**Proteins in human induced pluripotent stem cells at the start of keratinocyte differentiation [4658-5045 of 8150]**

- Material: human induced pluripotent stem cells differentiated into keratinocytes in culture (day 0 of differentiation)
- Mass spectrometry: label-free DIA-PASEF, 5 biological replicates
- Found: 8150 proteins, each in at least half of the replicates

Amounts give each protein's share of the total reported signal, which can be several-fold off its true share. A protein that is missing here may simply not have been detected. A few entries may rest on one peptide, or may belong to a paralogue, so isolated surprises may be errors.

Actin-related protein 5 (ACTR5): 24 ppm; Zinc finger protein 346 (ZNF346): 24 ppm; Keratin, type II cytoskeletal 4 (KRT4): 24 ppm; Twinfilin-1 (TWF1): 24 ppm; Dolichyl-phosphate beta-glucosyltransferase (ALG5): 24 ppm; DNA fragmentation factor subunit beta (DFFB): 24 ppm; Muskelin (MKLN1): 24 ppm; Branched-chain-amino-acid aminotransferase, mitochondrial (BCAT2): 24 ppm; Forkhead box protein K1 (FOXK1): 24 ppm; Regulatory-associated protein of mTOR (RPTOR): 24 ppm; Copper transport protein ATOX1 (ATOX1): 24 ppm; Ankyrin repeat domain-containing protein 40 (ANKRD40): 24 ppm; Tyrosine-protein phosphatase non-receptor type 14 (PTPN14): 24 ppm; Rho GTPase-activating protein 19 (ARHGAP19): 24 ppm; Nuclease EXOG, mitochondrial (EXOG): 24 ppm; Polycystin-2 (PKD2): 24 ppm; Zinc finger protein 460 (ZNF460): 24 ppm; Biogenesis of lysosome-related organelles complex 1 subunit 5 (BLOC1S5): 24 ppm; Guanylate kinase (GUK1): 24 ppm; GRB10-interacting GYF protein 1 (GIGYF1): 24 ppm; Peptide deformylase, mitochondrial (PDF): 24 ppm; Mitochondrial amidoxime-reducing component 1 (MTARC1): 24 ppm; Sin3 histone deacetylase corepressor complex component SDS3 (SUDS3): 24 ppm; Coagulation factor XIII A chain (F13A1): 24 ppm, found in 3 of 5; Transmembrane protein 41A (TMEM41A): 24 ppm; Serine beta-lactamase-like protein LACTB, mitochondrial (LACTB): 24 ppm; Rho guanine nucleotide exchange factor 12 (ARHGEF12): 24 ppm; [Pyruvate dehydrogenase (acetyl-transferring)] kinase isozyme 1, mitochondrial (PDK1): 24 ppm.
Fibronectin type-III domain-containing protein 3A (FNDC3A): 24 ppm; CCN family member 1 (CCN1): 24 ppm; Jupiter microtubule associated homolog 1 (JPT1): 24 ppm; Golgi-associated PDZ and coiled-coil motif-containing protein (GOPC): 24 ppm; Target of rapamycin complex subunit LST8 (MLST8): 24 ppm; Mitochondrial mRNA pseudouridine synthase RPUSD3 (RPUSD3): 24 ppm; Heat shock 70 kDa protein 13 (HSPA13): 24 ppm; Transcription initiation factor TFIID subunit 9 (TAF9): 24 ppm; Required for meiotic nuclear division protein 1 homolog (RMND1): 24 ppm; Solute carrier family 66 member 3 (SLC66A3): 24 ppm; Iron-sulfur cluster transfer protein NUBPL (NUBPL): 24 ppm; Diacylglycerol lipase-beta (DAGLB): 24 ppm; Zinc finger protein AEBP2 (AEBP2): 24 ppm; Protein unc-13 homolog B (UNC13B): 24 ppm; Telomerase RNA component interacting RNase (TRIR): 24 ppm; UPF0688 protein C1orf174 (C1orf174): 24 ppm; GDP-Man:Man(3)GlcNAc(2)-PP-Dol alpha-1,2-mannosyltransferase (ALG11): 24 ppm; Methyltransferase-like 26 (METTL26): 24 ppm; Sorbin and SH3 domain-containing protein 2 (SORBS2): 24 ppm; Histone-lysine N-methyltransferase, H3 lysine-36 specific (NSD1): 24 ppm; General transcription and DNA repair factor IIH helicase/translocase subunit XPB (ERCC3): 24 ppm; DCN1-like protein 4 (DCUN1D4): 24 ppm; Ras-related protein Rab-28 (RAB28): 24 ppm; Transcription initiation factor TFIID subunit 1 (TAF1): 24 ppm; Small ribosomal subunit protein bS21m (MRPS21): 24 ppm; Sentrin-specific protease 2 (SENP2): 24 ppm; GTP-binding protein 10 (GTPBP10): 24 ppm; Protein AAR2 homolog (AAR2): 24 ppm.
Upstream stimulatory factor 2 (USF2): 24 ppm; G2/mitotic-specific cyclin-B2 (CCNB2): 24 ppm; Protein HIRA (HIRA): 24 ppm; E3 ubiquitin-protein ligase RNF167 (RNF167): 24 ppm; 11-beta-hydroxysteroid dehydrogenase type 2 (HSD11B2): 24 ppm; Myb/SANT-like DNA-binding domain-containing protein 2 (MSANTD2): 24 ppm; ADP-dependent glucokinase (ADPGK): 24 ppm; DNA replication complex GINS protein SLD5 (GINS4): 24 ppm; Tuberin (TSC2): 24 ppm; Transcription initiation factor TFIID subunit 8 (TAF8): 24 ppm; Protein phosphatase 1H (PPM1H): 24 ppm; Ral GTPase-activating protein subunit beta (RALGAPB): 24 ppm; Spindlin interactor and repressor of chromatin-binding protein (SPINDOC): 24 ppm; Constitutive coactivator of peroxisome proliferator-activated receptor gamma (FAM120B): 24 ppm; Enoyl-CoA hydratase domain-containing protein 3, mitochondrial (ECHDC3): 24 ppm; Zinc finger FYVE domain-containing protein 21 (ZFYVE21): 24 ppm; Anoctamin-10 (ANO10): 24 ppm; Zinc finger protein 189 (ZNF189): 24 ppm; Protein S100-A8 (S100A8): 24 ppm; Cell cycle checkpoint protein RAD1 (RAD1): 24 ppm; Myosin light chain 4 (MYL4): 24 ppm; Inhibitor of nuclear factor kappa-B kinase-interacting protein (IKBIP): 24 ppm; Tight junction protein ZO-3 (TJP3): 24 ppm; Cell surface glycoprotein MUC18 (MCAM): 24 ppm; TLC domain-containing protein 1 (TLCD1): 24 ppm; Pre-mRNA cleavage complex 2 protein Pcf11 (PCF11): 24 ppm; Intron Large complex component GCFC2 (GCFC2): 24 ppm; Anillin (ANLN): 24 ppm.
Procollagen-lysine,2-oxoglutarate 5-dioxygenase 2 (PLOD2): 24 ppm; Arylsulfatase B (ARSB): 24 ppm; Hamartin (TSC1): 24 ppm; WD repeat and coiled-coil-containing protein (WDCP): 24 ppm; Small ribosomal subunit protein mS33 (MRPS33): 24 ppm; Nuclear receptor 2C2-associated protein (NR2C2AP): 24 ppm; Zinc finger CCHC domain-containing protein 10 (ZCCHC10): 24 ppm; Biotin--protein ligase (HLCS): 24 ppm; Serine incorporator 5 (SERINC5): 24 ppm, found in 4 of 5; YEATS domain-containing protein 2 (YEATS2): 24 ppm; Retrotransposon-derived protein PEG10 (PEG10): 24 ppm; Pterin-4-alpha-carbinolamine dehydratase (PCBD1): 24 ppm; DNA polymerase beta (POLB): 24 ppm; Membrane cofactor protein (CD46): 24 ppm; Pleckstrin homology domain-containing family O member 2 (PLEKHO2): 24 ppm; Protein phosphatase 1 regulatory subunit 21 (PPP1R21): 24 ppm; Coiled-coil domain-containing protein 117 (CCDC117): 24 ppm; Tumor necrosis factor receptor superfamily member 10B (TNFRSF10B): 24 ppm; FHF complex subunit HOOK interacting protein 2A (FHIP2A): 24 ppm; Attractin (ATRN): 24 ppm; KH domain-containing, RNA-binding, signal transduction-associated protein 3 (KHDRBS3): 24 ppm; Choline/ethanolamine kinase (CHKB): 24 ppm; 5'-nucleotidase domain-containing protein 3 (NT5DC3): 24 ppm; Transmembrane prolyl 4-hydroxylase (P4HTM): 23 ppm; Endonuclease domain-containing 1 protein (ENDOD1): 23 ppm; Calcium/calmodulin-dependent protein kinase type II subunit gamma (CAMK2G): 23 ppm; BAG family molecular chaperone regulator 5 (BAG5): 23 ppm; IQ motif and SEC7 domain-containing protein 1 (IQSEC1): 23 ppm.
AN1-type zinc finger protein 6 (ZFAND6): 23 ppm; Cyclic AMP-dependent transcription factor ATF-1 (ATF1): 23 ppm; A-kinase anchor protein 13 (AKAP13): 23 ppm; NF-kappa-B-repressing factor (NKRF): 23 ppm; Glucocorticoid modulatory element-binding protein 2 (GMEB2): 23 ppm; Cyclin-dependent kinase 13 (CDK13): 23 ppm; Glutathione S-transferase A4 (GSTA4): 23 ppm; SAGA-associated factor 29 (SGF29): 23 ppm; Zinc finger protein 423 (ZNF423): 23 ppm; Protein phosphatase 1 regulatory subunit 14B (PPP1R14B): 23 ppm; GPI ethanolamine phosphate transferase 3, catalytic subunit (PIGO): 23 ppm; Tyrosine-protein kinase receptor UFO (AXL): 23 ppm; Dedicator of cytokinesis protein 6 (DOCK6): 23 ppm; Pre-rRNA-processing protein TSR2 homolog (TSR2): 23 ppm; Diablo IAP-binding mitochondrial protein (DIABLO): 23 ppm; Echinoderm microtubule-associated protein-like 3 (EML3): 23 ppm; LisH domain-containing protein ARMC9 (ARMC9): 23 ppm; ER lumen protein-retaining receptor 2 (KDELR2): 23 ppm; Gasdermin-D (GSDMD): 23 ppm; Solute carrier family 12 member 4 (SLC12A4): 23 ppm; Serine/threonine-protein kinase 38 (STK38): 23 ppm; Testis-expressed protein 264 (TEX264): 23 ppm; Probable JmjC domain-containing histone demethylation protein 2C (JMJD1C): 23 ppm; Glycerol-3-phosphate acyltransferase 4 (GPAT4): 23 ppm; Ubiquinol-cytochrome c reductase complex assembly factor 5 (UQCC5): 23 ppm; Protein O-glucosyltransferase 3 (POGLUT3): 23 ppm; Protein SCAF11 (SCAF11): 23 ppm; U6 snRNA-associated Sm-like protein LSm1 (LSM1): 23 ppm.
E3 ISG15--protein ligase HERC5 (HERC5): 23 ppm; BLOC-2 complex member HPS6 (HPS6): 23 ppm; Oxysterol-binding protein-related protein 2 (OSBPL2): 23 ppm; TNF receptor-associated factor 6 (TRAF6): 23 ppm; Protein FAM32A (FAM32A): 23 ppm; Kinase suppressor of Ras 1 (KSR1): 23 ppm; [F-actin]-monooxygenase MICAL3 (MICAL3): 23 ppm; Protein Niban 1 (NIBAN1): 23 ppm; Desmin (DES): 23 ppm, found in 3 of 5; GPALPP motifs-containing protein 1 (GPALPP1): 23 ppm; F-box/WD repeat-containing protein 11 (FBXW11): 23 ppm; Phosphorylase b kinase regulatory subunit beta (PHKB): 23 ppm; Geranylgeranyl pyrophosphate synthase (GGPS1): 23 ppm; Trafficking protein particle complex subunit 5 (TRAPPC5): 23 ppm; von Hippel-Lindau disease tumor suppressor (VHL): 23 ppm; Coiled-coil domain-containing protein 22 (CCDC22): 23 ppm; Zinc finger BED domain-containing protein 2 (ZBED2): 23 ppm; ADP-ribosylation factor-binding protein GGA3 (GGA3): 23 ppm; Anthrax toxin receptor 1 (ANTXR1): 23 ppm; Solute carrier family 12 member 2 (SLC12A2): 23 ppm; Mitochondrial fission factor (MFF): 23 ppm; ATPase family AAA domain-containing protein 2B (ATAD2B): 23 ppm; SPRY domain-containing protein 7 (SPRYD7): 23 ppm; Zinc finger protein 516 (ZNF516): 23 ppm; Protein N-terminal glutamine amidohydrolase (NTAQ1): 23 ppm; Conserved oligomeric Golgi complex subunit 8 (COG8): 23 ppm; Kinesin-like protein KIF16B (KIF16B): 23 ppm; Protein PALS1 (PALS1): 23 ppm.
E3 ubiquitin-protein ligase TRIM56 (TRIM56): 23 ppm; tRNA N6-adenosine threonylcarbamoyltransferase, mitochondrial (OSGEPL1): 23 ppm; Zinc finger protein 830 (ZNF830): 23 ppm; Kynurenine--oxoglutarate transaminase 1 (KYAT1): 23 ppm; Spindle and kinetochore-associated protein 2 (SKA2): 23 ppm; Armadillo repeat-containing protein 10 (ARMC10): 23 ppm; Cyclin-Y (CCNY): 23 ppm; Zinc finger MYM-type protein 1 (ZMYM1): 23 ppm; Microfibrillar-associated protein 2 (MFAP2): 23 ppm; Protein YIPF1 (YIPF1): 23 ppm; Exostosin-like 3 (EXTL3): 23 ppm; Unconventional myosin-X (MYO10): 23 ppm; Oxysterol-binding protein-related protein 3 (OSBPL3): 23 ppm; Ribosomal oxygenase 2 (RIOX2): 23 ppm; Integrator complex subunit 10 (INTS10): 23 ppm; Integrator complex subunit 14 (INTS14): 23 ppm; Nuclear receptor subfamily 6 group A member 1 (NR6A1): 23 ppm; Ethanolamine kinase 1 (ETNK1): 23 ppm; Methionine--tRNA ligase, mitochondrial (MARS2): 23 ppm; Vacuole membrane protein 1 (VMP1): 23 ppm; Cytosolic iron-sulfur assembly component 2A (CIAO2A): 23 ppm; Phosphorylase b kinase gamma catalytic chain, liver/testis isoform (PHKG2): 23 ppm; Collagen alpha-3(VI) chain (COL6A3): 23 ppm; Nuclear envelope pore membrane protein POM 121C (POM121C): 23 ppm; Serine/threonine-protein phosphatase 2A 56 kDa regulatory subunit alpha isoform (PPP2R5A): 23 ppm; Coiled-coil domain-containing protein 97 (CCDC97): 23 ppm; Mediator of RNA polymerase II transcription subunit 12 (MED12): 23 ppm; Programmed cell death protein 2 (PDCD2): 23 ppm.
Mitochondrial fission process protein 1 (MTFP1): 23 ppm; Arginine-glutamic acid dipeptide repeats protein (RERE): 23 ppm; F-box/LRR-repeat protein 6 (FBXL6): 23 ppm; EF-hand calcium-binding domain-containing protein 14 (EFCAB14): 23 ppm, found in 4 of 5; Acyl-CoA-binding protein (DBI): 23 ppm; Vesicle transport through interaction with t-SNAREs homolog 1A (VTI1A): 23 ppm; Syntaxin-binding protein 4 (STXBP4): 23 ppm; Pleckstrin homology-like domain family A member 1 (PHLDA1): 23 ppm; Oxaloacetate tautomerase FAHD1, mitochondrial (FAHD1): 23 ppm; Mitochondrial import inner membrane translocase subunit Tim17-A (TIMM17A): 23 ppm; Centrosomal protein of 97 kDa (CEP97): 23 ppm; Cip1-interacting zinc finger protein (CIZ1): 22 ppm; Nebulette (NEBL): 22 ppm; Ran-binding protein 10 (RANBP10): 22 ppm; AN1-type zinc finger protein 5 (ZFAND5): 22 ppm; RING finger and CHY zinc finger domain-containing protein 1 (RCHY1): 22 ppm; Desmoglein-1 (DSG1): 22 ppm; NF-kappa-B-activating protein (NKAP): 22 ppm; E3 ubiquitin-protein ligase CBL-B (CBLB): 22 ppm; G-protein coupled receptor-associated sorting protein 2 (GPRASP2): 22 ppm; Dual specificity protein kinase CLK2 (CLK2): 22 ppm; Rab GTPase-binding effector protein 1 (RABEP1): 22 ppm; Ras-related protein Rab-43 (RAB43): 22 ppm; Acyl-CoA-binding domain-containing protein 5 (ACBD5): 22 ppm; Caveolae-associated protein 1 (CAVIN1): 22 ppm; Ribonuclease H2 subunit B (RNASEH2B): 22 ppm; Putative WAS protein family homolog 3 (WASH3P/WASH2P): 22 ppm; tRNA-splicing endonuclease subunit Sen34 (TSEN34): 22 ppm.
Phosphatidylinositol-3,5-bisphosphate 3-phosphatase MTMR6 (MTMR6): 22 ppm; Protein YIF1B (YIF1B): 22 ppm; Induced myeloid leukemia cell differentiation protein Mcl-1 (MCL1): 22 ppm; ATPase WRNIP1 (WRNIP1): 22 ppm; Protein kinase C and casein kinase substrate in neurons protein 1 (PACSIN1): 22 ppm; AP-3 complex subunit sigma-1 (AP3S1): 22 ppm; Sorting nexin-24 (SNX24): 22 ppm; Prostaglandin reductase 2 (PTGR2): 22 ppm; Serine/threonine-protein kinase WNK2 (WNK2): 22 ppm; TBC1 domain family member 9B (TBC1D9B): 22 ppm; Retinal rod rhodopsin-sensitive cGMP 3',5'-cyclic phosphodiesterase subunit delta (PDE6D): 22 ppm; rRNA methyltransferase 1, mitochondrial (MRM1): 22 ppm; Junctophilin-1 (JPH1): 22 ppm; Peroxisomal membrane protein PMP34 (SLC25A17): 22 ppm; Cytospin-B (SPECC1): 22 ppm; Glycosaminoglycan xylosylkinase (FAM20B): 22 ppm; Zinc finger and BTB domain-containing protein 10 (ZBTB10): 22 ppm; Pseudouridylate synthase TRUB1 (TRUB1): 22 ppm; Fatty acyl-CoA reductase 2 (FAR2): 22 ppm; BMP-2-inducible protein kinase (BMP2K): 22 ppm; Ubiquitin thioesterase otulin (OTULIN): 22 ppm; Protein phosphatase Slingshot homolog 3 (SSH3): 22 ppm; Protein phosphatase 1A (PPM1A): 22 ppm; ADP-ribosylation factor GTPase-activating protein 3 (ARFGAP3): 22 ppm; KICSTOR complex protein ITFG2 (ITFG2): 22 ppm; LIM domain only protein 7 (LMO7): 22 ppm; Transcription factor 12 (TCF12): 22 ppm; E3 ubiquitin-protein ligase makorin-2 (MKRN2): 22 ppm.
Caspase-2 (CASP2): 22 ppm; CCR4-NOT transcription complex subunit 4 (CNOT4): 22 ppm; Homer protein homolog 3 (HOMER3): 22 ppm; Sorbin and SH3 domain-containing protein 1 (SORBS1): 22 ppm; Insulin receptor substrate 2 (IRS2): 22 ppm; Ras-specific guanine nucleotide-releasing factor RalGPS2 (RALGPS2): 22 ppm; NAD kinase 2, mitochondrial (NADK2): 22 ppm; Tight junction-associated protein 1 (TJAP1): 22 ppm; Polycomb protein SUZ12 (SUZ12): 22 ppm; Epimerase family protein SDR39U1 (SDR39U1): 22 ppm; WW domain-containing oxidoreductase (WWOX): 22 ppm; Zinc finger CCCH-type with G patch domain-containing protein (ZGPAT): 22 ppm; Acyl-coenzyme A thioesterase 1 (ACOT1): 22 ppm; Cytochrome P450 20A1 (CYP20A1): 22 ppm; Dymeclin (DYM): 22 ppm; Putative Ras-related protein Rab-1C (RAB1C): 22 ppm; Pseudouridine-5'-phosphatase (PUDP): 22 ppm; Nonsense-mediated mRNA decay factor SMG5 (SMG5): 22 ppm; CDK5 regulatory subunit-associated protein 2 (CDK5RAP2): 22 ppm; Golgi-associated plant pathogenesis-related protein 1 (GLIPR2): 22 ppm; Protein C-mannosyl-transferase DPY19L1 (DPY19L1): 22 ppm; Voltage-dependent calcium channel subunit alpha-2/delta-1 (CACNA2D1): 22 ppm; HAUS augmin-like complex subunit 4 (HAUS4): 22 ppm; DENN domain-containing protein 4C (DENND4C): 22 ppm; Syntaxin-8 (STX8): 22 ppm; Integrin alpha-2 (ITGA2): 22 ppm; Protein phosphatase EYA3 (EYA3): 22 ppm; TATA box-binding protein-associated factor RNA polymerase I subunit B (TAF1B): 22 ppm.
Host cell factor 2 (HCFC2): 22 ppm; Autophagy-related protein 9A (ATG9A): 22 ppm; Peroxisomal membrane protein PEX16 (PEX16): 22 ppm; Ubiquilin-4 (UBQLN4): 22 ppm; Mortality factor 4-like protein 2 (MORF4L2): 22 ppm; Anoctamin-6 (ANO6): 22 ppm; BTB/POZ domain-containing protein KCTD5 (KCTD5): 22 ppm; ER membrane protein complex subunit 8 (EMC8): 22 ppm; EEF1A lysine methyltransferase 2 (EEF1AKMT2): 22 ppm; AKT-interacting protein (AKTIP): 22 ppm; SUN domain-containing protein 2 (SUN2): 22 ppm; Uridine-cytidine kinase-like 1 (UCKL1): 22 ppm; Golgin subfamily A member 4 (GOLGA4): 22 ppm; RecQ-like DNA helicase BLM (BLM): 22 ppm; E3 ubiquitin-protein ligase TRIM65 (TRIM65): 22 ppm; Protein NDRG4 (NDRG4): 22 ppm; Huntingtin-interacting protein 1-related protein (HIP1R): 22 ppm; Replication termination factor 2 (RTF2): 22 ppm; Large ribosomal subunit protein mL42 (MRPL42): 22 ppm; Tenascin (TNC): 22 ppm, found in 4 of 5; MICOS complex subunit MIC25 (CHCHD6): 22 ppm; Non-structural maintenance of chromosomes element 3 homolog (NSMCE3): 22 ppm; Heme A synthase COX15 (COX15): 22 ppm; Spatacsin (SPG11): 22 ppm; Phosphatidylcholine transfer protein (PCTP): 22 ppm; Protein diaphanous homolog 2 (DIAPH2): 22 ppm; Denticleless protein homolog (DTL): 22 ppm; Prostamide/prostaglandin F synthase (PRXL2B): 22 ppm.
Epsin-2 (EPN2): 22 ppm; Ubiquitin carboxyl-terminal hydrolase 46 (USP46): 22 ppm; Limb region 1 protein homolog (LMBR1): 22 ppm; Golgin subfamily A member 5 (GOLGA5): 22 ppm; Enoyl-[acyl-carrier-protein] reductase, mitochondrial (MECR): 22 ppm; Cyclin-dependent kinases regulatory subunit 2 (CKS2): 22 ppm; DNA-binding protein REPIN1 (REPIN1): 22 ppm; Nuclear receptor corepressor 1 (NCOR1): 22 ppm; Sulfhydryl oxidase 1 (QSOX1): 22 ppm; Dr1-associated corepressor (DRAP1): 22 ppm; Transmembrane protein 245 (TMEM245): 22 ppm; Trafficking protein particle complex subunit 2-like protein (TRAPPC2L): 22 ppm; Gamma-interferon-inducible lysosomal thiol reductase (IFI30): 21 ppm; Mitochondrial 2-oxodicarboxylate carrier (SLC25A21): 21 ppm; RAC-alpha serine/threonine-protein kinase (AKT1): 21 ppm; Tubulin monoglutamylase TTLL4 (TTLL4): 21 ppm; N(6)-adenosine-methyltransferase non-catalytic subunit METTL14 (METTL14): 21 ppm; Bis(5'-nucleosyl)-tetraphosphatase [asymmetrical] (NUDT2): 21 ppm; Rho GTPase-activating protein 5 (ARHGAP5): 21 ppm; SLIT-ROBO Rho GTPase-activating protein 2 (SRGAP2): 21 ppm; Ubiquitin carboxyl-terminal hydrolase MINDY-3 (MINDY3): 21 ppm; Ubiquitin carboxyl-terminal hydrolase 16 (USP16): 21 ppm; Polyisoprenoid diphosphate/phosphate phosphohydrolase PLPP6 (PLPP6): 21 ppm; Zinc finger protein 483 (ZNF483): 21 ppm; Formin-binding protein 4 (FNBP4): 21 ppm; Pro-cathepsin H (CTSH): 21 ppm; Chloride channel CLIC-like protein 1 (CLCC1): 21 ppm; Zinc finger protein 490 (ZNF490): 21 ppm, found in 4 of 5.
G protein-coupled receptor kinase 6 (GRK6): 21 ppm; CAP-Gly domain-containing linker protein 2 (CLIP2): 21 ppm; Archaemetzincin-2 (AMZ2): 21 ppm; Uncharacterized protein FLJ45252 (Q6ZSR9): 21 ppm; Sec1 family domain-containing protein 2 (SCFD2): 21 ppm; Gamma-secretase subunit APH-1A (APH1A): 21 ppm; Protein deacetylase HDAC6 (HDAC6): 21 ppm; FERM domain-containing protein 8 (FRMD8): 21 ppm; Interferon-stimulated 20 kDa exonuclease-like 2 (ISG20L2): 21 ppm; Centromere protein M (CENPM): 21 ppm; Liprin-alpha-3 (PPFIA3): 21 ppm; RNA binding motif protein, X-linked-like-1 (RBMXL1): 21 ppm; Fibroblast growth factor receptor 1 (FGFR1): 21 ppm; ATP-binding cassette sub-family B member 6 (ABCB6): 21 ppm; CUGBP Elav-like family member 2 (CELF2): 21 ppm; Apoptosis-associated speck-like protein containing a CARD (PYCARD): 21 ppm; PAN2-PAN3 deadenylation complex subunit PAN3 (PAN3): 21 ppm; Serine/threonine-protein kinase VRK3 (VRK3): 21 ppm; MHC class II regulatory factor RFX1 (RFX1): 21 ppm; DNA repair endonuclease XPF (ERCC4): 21 ppm; Merlin (NF2): 21 ppm; Hematopoietic prostaglandin D synthase (HPGDS): 21 ppm; E3 SUMO-protein ligase ZNF451 (ZNF451): 21 ppm; Alpha-synuclein (SNCA): 21 ppm; Transmembrane protein with metallophosphoesterase domain (TMPPE): 21 ppm; Ras-related protein Rap-1A (RAP1A): 21 ppm; Atypical kinase COQ8A, mitochondrial (COQ8A): 21 ppm; Thioredoxin-related transmembrane protein 4 (TMX4): 21 ppm.
Cytoplasmic phosphatidylinositol transfer protein 1 (PITPNC1): 21 ppm; Probable E3 ubiquitin-protein ligase HERC6 (HERC6): 21 ppm; E3 SUMO-protein ligase ZBED1 (ZBED1): 21 ppm; Maspardin (SPG21): 21 ppm; Zinc finger protein 66 (ZNF66): 21 ppm; Kelch-like protein 12 (KLHL12): 21 ppm; Golgi pH regulator A (GPR89A/GPR89B): 21 ppm; UV excision repair protein RAD23 homolog A (RAD23A): 21 ppm; Endoplasmic reticulum lectin 1 (ERLEC1): 21 ppm; Protein kinase C zeta type (PRKCZ): 21 ppm; Sodium- and chloride-dependent glycine transporter 1 (SLC6A9): 21 ppm; Mediator of RNA polymerase II transcription subunit 8 (MED8): 21 ppm; RB1-inducible coiled-coil protein 1 (RB1CC1): 21 ppm; Zinc finger protein 358 (ZNF358): 21 ppm; Homeobox protein TGIF2 (TGIF2): 21 ppm; MAGUK p55 subfamily member 7 (MPP7): 21 ppm; INO80 complex subunit C (INO80C): 21 ppm; Transport and Golgi organization protein 6 homolog (TANGO6): 21 ppm; Integrin beta-4 (ITGB4): 21 ppm; Zinc fingers and homeoboxes protein 2 (ZHX2): 21 ppm; Small ribosomal subunit protein bS18m (MRPS18C): 21 ppm; Progesterone receptor (PGR): 21 ppm, found in 4 of 5; Serine/threonine-protein kinase 35 (STK35): 21 ppm; Protocadherin beta-2 (PCDHB2): 21 ppm.